Title: Ubiquitin conjugating enzyme E2 Z (UBE2Z) in Chlorocebus sabaeus

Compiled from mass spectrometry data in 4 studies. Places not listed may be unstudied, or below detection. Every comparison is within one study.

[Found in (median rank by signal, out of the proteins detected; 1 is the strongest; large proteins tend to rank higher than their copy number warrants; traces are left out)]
  Vero E6 cells (Chlorocebus sabaeus with Severe acute respiratory syndrome coronavirus 2)	no. 2300 of 4400 (3 studies, 2100 to 4000)
  Vero E6 cells	no. 2400 of 4000 (1 study)
  COS-7 cells	no. 4000 of 7900 (1 study)